Nceh1 (Neutral cholesterol ester hydrolase 1), Cricetulus griseus

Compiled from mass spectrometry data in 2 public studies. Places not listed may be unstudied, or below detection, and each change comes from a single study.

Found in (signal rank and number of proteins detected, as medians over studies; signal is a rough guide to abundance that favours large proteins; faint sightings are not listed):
* CHO-K1GS cells; #1300 of 4700 (1 study)
* CHO-K1 cells; #1500 of 5000 (2 studies, 1400 to 1500)

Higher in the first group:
* non-antibody-producing CHO-K1GS cells grown in shake-flask culture; stationary phase (168 h) vs exponential growth phase (96 h): 1.6× (n=4)